## CHLRE_03g200095v5 (Uncharacterized protein) in Chlamydomonas reinhardtii

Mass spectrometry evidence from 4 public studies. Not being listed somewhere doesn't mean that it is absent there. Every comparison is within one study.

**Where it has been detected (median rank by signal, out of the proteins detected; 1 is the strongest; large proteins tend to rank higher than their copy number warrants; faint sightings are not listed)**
- cultured cells; #4600 of 9200 (2 studies, 4400 to 4900)

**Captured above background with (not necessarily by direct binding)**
- anti-HA pull-downs from Chlamydomonas reinhardtii cells; HA-tagged uL5 pull-down (chloramphenicol) vs untagged control pull-down: 9.8x (n=3)
- anti-HA pull-downs from Chlamydomonas reinhardtii cells; HA-tagged uS3 pull-down (chloramphenicol) vs wild-type untagged control pull-down: quantified only in uS3 chloramphenicol (n=3)
- anti-HA pull-downs of plastid ribosomes (uL5c-HA) from Chlamydomonas reinhardtii CC-1690 cells vs anti-HA pull-downs from Chlamydomonas reinhardtii CC-1690 cells without HA-tagged protein; uL5c-HA pull-down vs untagged control, both at 25 °C: quantified only in L5-HA 25C (n=3)